osm-11 – Notch ligand osm-11 in Caenorhabditis elegans

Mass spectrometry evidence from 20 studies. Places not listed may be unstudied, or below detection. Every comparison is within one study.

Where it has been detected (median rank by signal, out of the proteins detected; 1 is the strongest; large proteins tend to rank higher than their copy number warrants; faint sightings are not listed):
• whole worm  #370 of 1400 (1 study)
• whole body  #990 of 5100 (7 studies, 780 to 2300)
• whole organism  #1400 of 4500 (5 studies, 1000 to 3500)
• dauer larva  #1400 of 3100 (1 study)
• young adult  #2100 of 5400 (1 study)
• whole animal  #2400 of 4300 (3 studies, 650 to 3200)
• larva  #2300 of 3300 (1 study)

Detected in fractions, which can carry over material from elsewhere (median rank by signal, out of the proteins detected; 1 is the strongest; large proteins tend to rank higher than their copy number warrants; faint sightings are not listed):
• whole-animal lysate, soluble fraction  #1000 of 4000 (1 study)

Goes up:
• adult day 10 vs adult day 1 — single whole adult Caenorhabditis elegans worms — 2.9-fold (n=10)
• adult day 5 vs adult day 1 — single whole adult Caenorhabditis elegans worms — 2-fold (n=11)
• mobility class C vs mobility class A — single whole aged Caenorhabditis elegans worms — 7-fold (n=10)
• mobility class C vs mobility class B — single whole aged Caenorhabditis elegans worms — 7.8-fold (n=10)
• day 15 vs day 1 of adulthood, wild type — whole adult C. elegans worms — 1.8-fold (n=4)

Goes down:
• tif-1A RNAi vs control RNAi at adult day 12 — whole adult Caenorhabditis elegans worms fed E. coli HT115 — 1.6-fold (n=5)
• cisplatin (300 ug/ml, 6 h) vs untreated, in sek-1 mutants — 1-day-old adult Caenorhabditis elegans sek-1 mutant worms — 1.4-fold (n=4)